== Proteins in small extracellular vesicles from mock-infected human iPSC-derived astrocytes, day 7 (rows 1–201 of 3625) ==

Astrocytes derived from human induced pluripotent stem cells were mock-infected as controls for JC polyomavirus infection. Seven days later, small extracellular vesicles were isolated from the culture medium by differential ultracentrifugation, with the final 100,000 g pellet analysed by label-free mass spectrometry.

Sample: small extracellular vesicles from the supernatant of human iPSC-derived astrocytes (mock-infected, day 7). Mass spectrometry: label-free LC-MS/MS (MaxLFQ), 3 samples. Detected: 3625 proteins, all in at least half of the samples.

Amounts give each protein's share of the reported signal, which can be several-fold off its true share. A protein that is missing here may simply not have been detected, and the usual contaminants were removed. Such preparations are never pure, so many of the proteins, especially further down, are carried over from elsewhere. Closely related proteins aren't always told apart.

{"Gene": "ANXA2/ANXA2P2", "Accession": "P07355", "Name": "Annexin A2", "Share (%)": 4.1}
{"Gene": "VIM", "Accession": "P08670", "Name": "Vimentin", "Share (%)": 3.5}
{"Gene": "ACTA2", "Accession": "P62736", "Name": "Actin, aortic smooth muscle", "Share (%)": 2.5}
{"Gene": "ANXA5", "Accession": "P08758", "Name": "Annexin A5", "Share (%)": 2.4}
{"Gene": "ACTB", "Accession": "A0A2R8Y793", "Name": "Actin beta", "Share (%)": 2}
{"Gene": "ANXA1", "Accession": "P04083", "Name": "Annexin A1", "Share (%)": 1.7}
{"Gene": "MSN", "Accession": "P26038", "Name": "Moesin", "Share (%)": 1.7}
{"Gene": "EDIL3", "Accession": "O43854", "Name": "EGF-like repeat and discoidin I-like domain-containing protein 3", "Share (%)": 1.5}
{"Gene": "PKM", "Accession": "P14618", "Name": "Pyruvate kinase PKM", "Share (%)": 1.3}
{"Gene": "FLNA", "Accession": "P21333", "Name": "Filamin-A", "Share (%)": 1.2}
{"Gene": "ENO1", "Accession": "P06733", "Name": "Alpha-enolase", "Share (%)": 1.2}
{"Gene": "ANXA6", "Accession": "P08133", "Name": "Annexin A6", "Share (%)": 1.2}
{"Gene": "AHNAK", "Accession": "Q09666", "Name": "Neuroblast differentiation-associated protein AHNAK", "Share (%)": 1.1}
{"Gene": "ITGB1", "Accession": "P05556", "Name": "Integrin beta-1", "Share (%)": 0.98}
{"Gene": "PPIA", "Accession": "P62937", "Name": "Peptidyl-prolyl cis-trans isomerase A", "Share (%)": 0.95}
{"Gene": "CFL1", "Accession": "P23528", "Name": "Cofilin-1", "Share (%)": 0.87}
{"Gene": "GAPDH", "Accession": "P04406", "Name": "Glyceraldehyde-3-phosphate dehydrogenase", "Share (%)": 0.86}
{"Gene": "CD44", "Accession": "P16070", "Name": "CD44 antigen", "Share (%)": 0.85}
{"Gene": "ITGAV", "Accession": "P06756", "Name": "Integrin alpha-V", "Share (%)": 0.8}
{"Gene": "CALM3/CALM2/CALM1", "Accession": "P0DP25", "Name": "Calmodulin-3", "Share (%)": 0.78}
{"Gene": "TUBB2B", "Accession": "Q9BVA1", "Name": "Tubulin beta-2B chain", "Share (%)": 0.74}
{"Gene": "HSPA8", "Accession": "E9PN89", "Name": "Heat shock protein family A (Hsp70) member 8", "Share (%)": 0.74}
{"Gene": "PTK7", "Accession": "Q13308", "Name": "Inactive tyrosine-protein kinase 7", "Share (%)": 0.73}
{"Gene": "TUBA1A/TUBA3D/TUBA3C/…", "Accession": "Q71U36", "Name": "Tubulin alpha-1A chain", "Share (%)": 0.7}
{"Gene": "EEF1A1/EEF1A1P5", "Accession": "P68104", "Name": "Elongation factor 1-alpha 1", "Share (%)": 0.7}
{"Gene": "DPYSL3", "Accession": "Q14195", "Name": "Dihydropyrimidinase-related protein 3", "Share (%)": 0.69}
{"Gene": "MYH9", "Accession": "P35579", "Name": "Myosin-9", "Share (%)": 0.69}
{"Gene": "GNAI2", "Accession": "P04899", "Name": "Guanine nucleotide-binding protein G(i) subunit alpha-2", "Share (%)": 0.65}
{"Gene": "MFGE8", "Accession": "Q08431", "Name": "Lactadherin", "Share (%)": 0.64}
{"Gene": "GNB1", "Accession": "P62873", "Name": "Guanine nucleotide-binding protein G(I)/G(S)/G(T) subunit beta-1", "Share (%)": 0.63}
{"Gene": "YWHAE", "Accession": "P62258", "Name": "14-3-3 protein epsilon", "Share (%)": 0.62}
{"Gene": "TNC", "Accession": "P24821", "Name": "Tenascin", "Share (%)": 0.62}
{"Gene": "TLN1", "Accession": "Q9Y490", "Name": "Talin-1", "Share (%)": 0.61}
{"Gene": "ACTN4", "Accession": "O43707", "Name": "Alpha-actinin-4", "Share (%)": 0.51}
{"Gene": "GNB2", "Accession": "P62879", "Name": "Guanine nucleotide-binding protein G(I)/G(S)/G(T) subunit beta-2", "Share (%)": 0.5}
{"Gene": "CTNNA1", "Accession": "P35221", "Name": "Catenin alpha-1", "Share (%)": 0.47}
{"Gene": "VCL", "Accession": "P18206", "Name": "Vinculin", "Share (%)": 0.47}
{"Gene": "CLIC4", "Accession": "Q9Y696", "Name": "Chloride intracellular channel protein 4", "Share (%)": 0.46}
{"Gene": "S100A11", "Accession": "P31949", "Name": "Protein S100-A11", "Share (%)": 0.43}
{"Gene": "ALDOA", "Accession": "P04075", "Name": "Fructose-bisphosphate aldolase A", "Share (%)": 0.42}
{"Gene": "TPI1", "Accession": "P60174", "Name": "Triosephosphate isomerase", "Share (%)": 0.42}
{"Gene": "YWHAZ", "Accession": "P63104", "Name": "14-3-3 protein zeta/delta", "Share (%)": 0.41}
{"Gene": "PTN", "Accession": "P21246", "Name": "Pleiotrophin", "Share (%)": 0.4}
{"Gene": "PFN1", "Accession": "P07737", "Name": "Profilin-1", "Share (%)": 0.4}
{"Gene": "NT5E", "Accession": "P21589", "Name": "5'-nucleotidase", "Share (%)": 0.38}
{"Gene": "EZR", "Accession": "P15311", "Name": "Ezrin", "Share (%)": 0.36}
{"Gene": "H4C1", "Accession": "P62805", "Name": "Histone H4", "Share (%)": 0.36}
{"Gene": "SLC3A2", "Accession": "P08195", "Name": "Amino acid transporter heavy chain SLC3A2", "Share (%)": 0.36}
{"Gene": "PRDX1", "Accession": "Q06830", "Name": "Peroxiredoxin-1", "Share (%)": 0.35}
{"Gene": "EEF2", "Accession": "P13639", "Name": "Elongation factor 2", "Share (%)": 0.35}
{"Gene": "ACTN1", "Accession": "P12814", "Name": "Alpha-actinin-1", "Share (%)": 0.34}
{"Gene": "CKB", "Accession": "P12277", "Name": "Creatine kinase B-type", "Share (%)": 0.33}
{"Gene": "LRP1", "Accession": "Q07954", "Name": "Prolow-density lipoprotein receptor-related protein 1", "Share (%)": 0.32}
{"Gene": "HSP90AB1", "Accession": "P08238", "Name": "Heat shock protein HSP 90-beta", "Share (%)": 0.32}
{"Gene": "LGALS1", "Accession": "P09382", "Name": "Galectin-1", "Share (%)": 0.3}
{"Gene": "MVP", "Accession": "Q14764", "Name": "Major vault protein", "Share (%)": 0.3}
{"Gene": "CSPG4", "Accession": "Q6UVK1", "Name": "Chondroitin sulfate proteoglycan 4", "Share (%)": 0.3}
{"Gene": "ATP1A1", "Accession": "P05023", "Name": "Sodium/potassium-transporting ATPase subunit alpha-1", "Share (%)": 0.3}
{"Gene": "CLIC1", "Accession": "O00299", "Name": "Chloride intracellular channel protein 1", "Share (%)": 0.3}
{"Gene": "ITGA3", "Accession": "P26006", "Name": "Integrin alpha-3", "Share (%)": 0.3}
{"Gene": "FSCN1", "Accession": "Q16658", "Name": "Fascin", "Share (%)": 0.29}
{"Gene": "EHD1", "Accession": "Q9H4M9", "Name": "EH domain-containing protein 1", "Share (%)": 0.29}
{"Gene": "CTNNB1", "Accession": "P35222", "Name": "Catenin beta-1", "Share (%)": 0.28}
{"Gene": "WDR1", "Accession": "O75083", "Name": "WD repeat-containing protein 1", "Share (%)": 0.28}
{"Gene": "FABP7", "Accession": "O15540", "Name": "Fatty acid-binding protein, brain", "Share (%)": 0.28}
{"Gene": "TENM3", "Accession": "Q9P273", "Name": "Teneurin-3", "Share (%)": 0.28}
{"Gene": "LGALS3BP", "Accession": "Q08380", "Name": "Galectin-3-binding protein", "Share (%)": 0.27}
{"Gene": "CCDC80", "Accession": "Q76M96", "Name": "Coiled-coil domain-containing protein 80", "Share (%)": 0.27}
{"Gene": "PLXNB2", "Accession": "O15031", "Name": "Plexin-B2", "Share (%)": 0.27}
{"Gene": "TPM4", "Accession": "P67936", "Name": "Tropomyosin alpha-4 chain", "Share (%)": 0.27}
{"Gene": "YWHAG", "Accession": "P61981", "Name": "14-3-3 protein gamma", "Share (%)": 0.26}
{"Gene": "ACTG1", "Accession": "K7EM38", "Name": "Actin, cytoplasmic 2", "Share (%)": 0.26}
{"Gene": "SDCBP", "Accession": "O00560", "Name": "Syntenin-1", "Share (%)": 0.26}
{"Gene": "FN1", "Accession": "P02751", "Name": "Fibronectin", "Share (%)": 0.26}
{"Gene": "ALCAM", "Accession": "Q13740", "Name": "CD166 antigen", "Share (%)": 0.26}
{"Gene": "BASP1", "Accession": "P80723", "Name": "Brain acid soluble protein 1", "Share (%)": 0.26}
{"Gene": "PLEC", "Accession": "Q15149", "Name": "Plectin", "Share (%)": 0.26}
{"Gene": "IGFBP3", "Accession": "P17936", "Name": "Insulin-like growth factor-binding protein 3", "Share (%)": 0.26}
{"Gene": "TKT", "Accession": "P29401", "Name": "Transketolase", "Share (%)": 0.25}
{"Gene": "UCHL1", "Accession": "P09936", "Name": "Ubiquitin carboxyl-terminal hydrolase isozyme L1", "Share (%)": 0.25}
{"Gene": "GDI2", "Accession": "P50395", "Name": "Rab GDP dissociation inhibitor beta", "Share (%)": 0.25}
{"Gene": "GLIPR2", "Accession": "Q9H4G4", "Name": "Golgi-associated plant pathogenesis-related protein 1", "Share (%)": 0.25}
{"Gene": "MYL6", "Accession": "P60660", "Name": "Myosin light polypeptide 6", "Share (%)": 0.24}
{"Gene": "IQGAP1", "Accession": "P46940", "Name": "Ras GTPase-activating-like protein IQGAP1", "Share (%)": 0.24}
{"Gene": "CD59", "Accession": "P13987", "Name": "CD59 glycoprotein", "Share (%)": 0.24}
{"Gene": "CTNND1", "Accession": "O60716", "Name": "Catenin delta-1", "Share (%)": 0.23}
{"Gene": "PTGFRN", "Accession": "Q9P2B2", "Name": "Prostaglandin F2 receptor negative regulator", "Share (%)": 0.23}
{"Gene": "TMSB4X", "Accession": "P62328", "Name": "Thymosin beta-4", "Share (%)": 0.22}
{"Gene": "VCP", "Accession": "P55072", "Name": "Transitional endoplasmic reticulum ATPase", "Share (%)": 0.22}
{"Gene": "ITGA7", "Accession": "Q13683", "Name": "Integrin alpha-7", "Share (%)": 0.22}
{"Gene": "PGK1", "Accession": "P00558", "Name": "Phosphoglycerate kinase 1", "Share (%)": 0.22}
{"Gene": "GSN", "Accession": "P06396", "Name": "Gelsolin", "Share (%)": 0.22}
{"Gene": "ATP2B4", "Accession": "P23634", "Name": "Plasma membrane calcium-transporting ATPase 4", "Share (%)": 0.22}
{"Gene": "EPB41L3", "Accession": "Q9Y2J2", "Name": "Band 4.1-like protein 3", "Share (%)": 0.22}
{"Gene": "ITGA4", "Accession": "P13612", "Name": "Integrin alpha-4", "Share (%)": 0.22}
{"Gene": "HSPA5", "Accession": "P11021", "Name": "Endoplasmic reticulum chaperone BiP", "Share (%)": 0.21}
{"Gene": "CNP", "Accession": "P09543", "Name": "2',3'-cyclic-nucleotide 3'-phosphodiesterase", "Share (%)": 0.21}
{"Gene": "GNG12", "Accession": "Q9UBI6", "Name": "Guanine nucleotide-binding protein G(I)/G(S)/G(O) subunit gamma-12", "Share (%)": 0.21}
{"Gene": "CLU", "Accession": "P10909", "Name": "Clusterin", "Share (%)": 0.21}
{"Gene": "H3-3A/H3-4", "Accession": "P84243", "Name": "Histone H3.3", "Share (%)": 0.21}
{"Gene": "FLNC", "Accession": "Q14315", "Name": "Filamin-C", "Share (%)": 0.2}
{"Gene": "PGAM1", "Accession": "P18669", "Name": "Phosphoglycerate mutase 1", "Share (%)": 0.2}
{"Gene": "AHNAK2", "Accession": "Q8IVF2", "Name": "Protein AHNAK2", "Share (%)": 0.2}
{"Gene": "DPYSL2", "Accession": "Q16555", "Name": "Dihydropyrimidinase-related protein 2", "Share (%)": 0.2}
{"Gene": "MAP1B", "Accession": "P46821", "Name": "Microtubule-associated protein 1B", "Share (%)": 0.2}
{"Gene": "RDX", "Accession": "P35241", "Name": "Radixin", "Share (%)": 0.19}
{"Gene": "FLNB", "Accession": "O75369", "Name": "Filamin-B", "Share (%)": 0.19}
{"Gene": "B2M", "Accession": "P61769", "Name": "Beta-2-microglobulin", "Share (%)": 0.19}
{"Gene": "TAGLN", "Accession": "Q01995", "Name": "Transgelin", "Share (%)": 0.19}
{"Gene": "NHERF1", "Accession": "O14745", "Name": "Na(+)/H(+) exchange regulatory cofactor NHE-RF1", "Share (%)": 0.18}
{"Gene": "FAT1", "Accession": "Q14517", "Name": "Protocadherin Fat 1", "Share (%)": 0.18}
{"Gene": "NES", "Accession": "P48681", "Name": "Nestin", "Share (%)": 0.18}
{"Gene": "CAP1", "Accession": "Q01518", "Name": "Adenylyl cyclase-associated protein 1", "Share (%)": 0.18}
{"Gene": "MYOF", "Accession": "Q9NZM1", "Name": "Myoferlin", "Share (%)": 0.18}
{"Gene": "IGSF8", "Accession": "Q969P0", "Name": "Immunoglobulin superfamily member 8", "Share (%)": 0.17}
{"Gene": "PDCD6IP", "Accession": "Q8WUM4", "Name": "Programmed cell death 6-interacting protein", "Share (%)": 0.17}
{"Gene": "TUBB", "Accession": "P07437", "Name": "Tubulin beta chain", "Share (%)": 0.17}
{"Gene": "SERPINH1", "Accession": "P50454", "Name": "Serpin H1", "Share (%)": 0.16}
{"Gene": "HLA-A", "Accession": "P04439", "Name": "HLA class I histocompatibility antigen, A alpha chain", "Share (%)": 0.16}
{"Gene": "PEBP1", "Accession": "P30086", "Name": "Phosphatidylethanolamine-binding protein 1", "Share (%)": 0.16}
{"Gene": "CD81", "Accession": "P60033", "Name": "CD81 antigen", "Share (%)": 0.16}
{"Gene": "RHOA", "Accession": "P61586", "Name": "Transforming protein RhoA", "Share (%)": 0.16}
{"Gene": "HSPB1", "Accession": "P04792", "Name": "Heat shock protein beta-1", "Share (%)": 0.15}
{"Gene": "NME2", "Accession": "P22392", "Name": "Nucleoside diphosphate kinase B", "Share (%)": 0.15}
{"Gene": "ARHGDIA", "Accession": "P52565", "Name": "Rho GDP-dissociation inhibitor 1", "Share (%)": 0.15}
{"Gene": "PDIA3", "Accession": "P30101", "Name": "Protein disulfide-isomerase A3", "Share (%)": 0.15}
{"Gene": "BSG", "Accession": "P35613", "Name": "Basigin", "Share (%)": 0.14}
{"Gene": "EPHA2", "Accession": "P29317", "Name": "Ephrin type-A receptor 2", "Share (%)": 0.14}
{"Gene": "UBA1", "Accession": "P22314", "Name": "Ubiquitin-like modifier-activating enzyme 1", "Share (%)": 0.14}
{"Gene": "HSP90AA1", "Accession": "P07900", "Name": "Heat shock protein HSP 90-alpha", "Share (%)": 0.14}
{"Gene": "RFTN1", "Accession": "Q14699", "Name": "Raftlin", "Share (%)": 0.14}
{"Gene": "FTL", "Accession": "P02792", "Name": "Ferritin light chain", "Share (%)": 0.14}
{"Gene": "AKAP12", "Accession": "Q02952", "Name": "A-kinase anchor protein 12", "Share (%)": 0.14}
{"Gene": "YWHAQ", "Accession": "P27348", "Name": "14-3-3 protein theta", "Share (%)": 0.13}
{"Gene": "GSTP1", "Accession": "P09211", "Name": "Glutathione S-transferase P", "Share (%)": 0.13}
{"Gene": "CDH2", "Accession": "P19022", "Name": "Cadherin-2", "Share (%)": 0.13}
{"Gene": "CDC42", "Accession": "P60953", "Name": "Cell division control protein 42 homolog", "Share (%)": 0.13}
{"Gene": "HSP90B1", "Accession": "P14625", "Name": "Endoplasmin", "Share (%)": 0.13}
{"Gene": "HSPA1B/HSPA1A", "Accession": "P0DMV9", "Name": "Heat shock 70 kDa protein 1B", "Share (%)": 0.13}
{"Gene": "SLC1A5", "Accession": "Q15758", "Name": "Neutral amino acid transporter B(0)", "Share (%)": 0.13}
{"Gene": "FTH1", "Accession": "P02794", "Name": "Ferritin heavy chain", "Share (%)": 0.12}
{"Gene": "CCT2", "Accession": "P78371", "Name": "T-complex protein 1 subunit beta", "Share (%)": 0.12}
{"Gene": "HSPG2", "Accession": "P98160", "Name": "Basement membrane-specific heparan sulfate proteoglycan core protein", "Share (%)": 0.12}
{"Gene": "RAP1A", "Accession": "P62834", "Name": "Ras-related protein Rap-1A", "Share (%)": 0.12}
{"Gene": "MDK", "Accession": "P21741", "Name": "Midkine", "Share (%)": 0.12}
{"Gene": "HTRA1", "Accession": "Q92743", "Name": "Serine protease HTRA1", "Share (%)": 0.12}
{"Gene": "DYNC1H1", "Accession": "Q14204", "Name": "Cytoplasmic dynein 1 heavy chain 1", "Share (%)": 0.12}
{"Gene": "TUBB4B", "Accession": "P68371", "Name": "Tubulin beta-4B chain", "Share (%)": 0.11}
{"Gene": "ANXA4", "Accession": "P09525", "Name": "Annexin A4", "Share (%)": 0.11}
{"Gene": "RPS3A", "Accession": "P61247", "Name": "Small ribosomal subunit protein eS1", "Share (%)": 0.11}
{"Gene": "PRDX6", "Accession": "P30041", "Name": "Peroxiredoxin-6", "Share (%)": 0.11}
{"Gene": "GPC4", "Accession": "O75487", "Name": "Glypican-4", "Share (%)": 0.11}
{"Gene": "NTN1", "Accession": "O95631", "Name": "Netrin-1", "Share (%)": 0.11}
{"Gene": "TMSB10", "Accession": "P63313", "Name": "Thymosin beta-10", "Share (%)": 0.11}
{"Gene": "CLTC", "Accession": "Q00610", "Name": "Clathrin heavy chain 1", "Share (%)": 0.11}
{"Gene": "IGFBP5", "Accession": "P24593", "Name": "Insulin-like growth factor-binding protein 5", "Share (%)": 0.11}
{"Gene": "COL1A1", "Accession": "P02452", "Name": "Collagen alpha-1(I) chain", "Share (%)": 0.1}
{"Gene": "NRAS", "Accession": "P01111", "Name": "GTPase NRas", "Share (%)": 0.1}
{"Gene": "FASN", "Accession": "P49327", "Name": "Fatty acid synthase", "Share (%)": 0.1}
{"Gene": "SPTBN1", "Accession": "Q01082", "Name": "Spectrin beta chain, non-erythrocytic 1", "Share (%)": 0.1}
{"Gene": "GPC1", "Accession": "P35052", "Name": "Glypican-1", "Share (%)": 0.1}
{"Gene": "PGD", "Accession": "P52209", "Name": "6-phosphogluconate dehydrogenase, decarboxylating", "Share (%)": 0.1}
{"Gene": "CAPZA1", "Accession": "P52907", "Name": "F-actin-capping protein subunit alpha-1", "Share (%)": 0.1}
{"Gene": "RAB7A", "Accession": "P51149", "Name": "Ras-related protein Rab-7a", "Share (%)": 0.1}
{"Gene": "LDHB", "Accession": "P07195", "Name": "L-lactate dehydrogenase B chain", "Share (%)": 0.1}
{"Gene": "TXN", "Accession": "P10599", "Name": "Thioredoxin", "Share (%)": 0.1}
{"Gene": "CD9", "Accession": "P21926", "Name": "CD9 antigen", "Share (%)": 0.1}
{"Gene": "GAP43", "Accession": "P17677", "Name": "Neuromodulin", "Share (%)": 0.1}
{"Gene": "NAP1L1", "Accession": "P55209", "Name": "Nucleosome assembly protein 1-like 1", "Share (%)": 0.098}
{"Gene": "SEPTIN2", "Accession": "Q15019", "Name": "Septin-2", "Share (%)": 0.097}
{"Gene": "MCAM", "Accession": "P43121", "Name": "Cell surface glycoprotein MUC18", "Share (%)": 0.097}
{"Gene": "SFRP1", "Accession": "Q8N474", "Name": "Secreted frizzled-related protein 1", "Share (%)": 0.096}
{"Gene": "CALR", "Accession": "P27797", "Name": "Calreticulin", "Share (%)": 0.096}
{"Gene": "FERMT2", "Accession": "Q96AC1", "Name": "Fermitin family homolog 2", "Share (%)": 0.095}
{"Gene": "ITGB5", "Accession": "P18084", "Name": "Integrin beta-5", "Share (%)": 0.094}
{"Gene": "CD99", "Accession": "P14209", "Name": "CD99 antigen", "Share (%)": 0.093}
{"Gene": "SEPTIN7", "Accession": "Q16181", "Name": "Septin-7", "Share (%)": 0.093}
{"Gene": "YWHAB", "Accession": "P31946", "Name": "14-3-3 protein beta/alpha", "Share (%)": 0.093}
{"Gene": "CSRP1", "Accession": "P21291", "Name": "Cysteine and glycine-rich protein 1", "Share (%)": 0.091}
{"Gene": "P4HB", "Accession": "P07237", "Name": "Protein disulfide-isomerase", "Share (%)": 0.091}
{"Gene": "PRSS23", "Accession": "O95084", "Name": "Serine protease 23", "Share (%)": 0.091}
{"Gene": "DDAH1", "Accession": "O94760", "Name": "N(G),N(G)-dimethylarginine dimethylaminohydrolase 1", "Share (%)": 0.091}
{"Gene": "AGRN", "Accession": "O00468", "Name": "Agrin", "Share (%)": 0.09}
{"Gene": "DSTN", "Accession": "P60981", "Name": "Destrin", "Share (%)": 0.089}
{"Gene": "VAT1", "Accession": "Q99536", "Name": "Synaptic vesicle membrane protein VAT-1 homolog", "Share (%)": 0.089}
{"Gene": "RAC1/RAC2", "Accession": "P63000", "Name": "Ras-related C3 botulinum toxin substrate 1", "Share (%)": 0.088}
{"Gene": "PSAT1", "Accession": "Q9Y617", "Name": "Phosphoserine aminotransferase", "Share (%)": 0.088}
{"Gene": "EIF5A/EIF5AL1", "Accession": "P63241", "Name": "Eukaryotic translation initiation factor 5A-1", "Share (%)": 0.088}
{"Gene": "CCT3", "Accession": "P49368", "Name": "T-complex protein 1 subunit gamma", "Share (%)": 0.087}
{"Gene": "GNAI3", "Accession": "P08754", "Name": "Guanine nucleotide-binding protein G(i) subunit alpha-3", "Share (%)": 0.087}
{"Gene": "CCT6A", "Accession": "P40227", "Name": "T-complex protein 1 subunit zeta", "Share (%)": 0.086}
{"Gene": "EHD4", "Accession": "Q9H223", "Name": "EH domain-containing protein 4", "Share (%)": 0.085}
{"Gene": "TENM2", "Accession": "Q9NT68", "Name": "Teneurin-2", "Share (%)": 0.085}
{"Gene": "KIF5B", "Accession": "P33176", "Name": "Kinesin-1 heavy chain", "Share (%)": 0.084}
{"Gene": "GDI1", "Accession": "P31150", "Name": "Rab GDP dissociation inhibitor alpha", "Share (%)": 0.084}
{"Gene": "S100A16", "Accession": "Q96FQ6", "Name": "Protein S100-A16", "Share (%)": 0.084}
{"Gene": "HINT1", "Accession": "P49773", "Name": "Adenosine 5'-monophosphoramidase HINT1", "Share (%)": 0.082}
{"Gene": "MARCKS", "Accession": "P29966", "Name": "Myristoylated alanine-rich C-kinase substrate", "Share (%)": 0.081}
{"Gene": "SH3BGRL3", "Accession": "Q9H299", "Name": "SH3 domain-binding glutamic acid-rich-like protein 3", "Share (%)": 0.08}
{"Gene": "TLN2", "Accession": "Q9Y4G6", "Name": "Talin-2", "Share (%)": 0.08}
{"Gene": "ITGA5", "Accession": "P08648", "Name": "Integrin alpha-5", "Share (%)": 0.079}

Annexins A1, A2, A5 and A6, lactadherin (MFGE8), EDIL3, integrins and CD44 sit near the top, a typical pattern for small extracellular vesicles that bind phosphatidylserine and carry adhesion receptors. The ultracentrifugation pellet is a crude preparation, so some co-sedimenting non-vesicular proteins are expected. The replicates are independent cultures of astrocytes derived from two donors.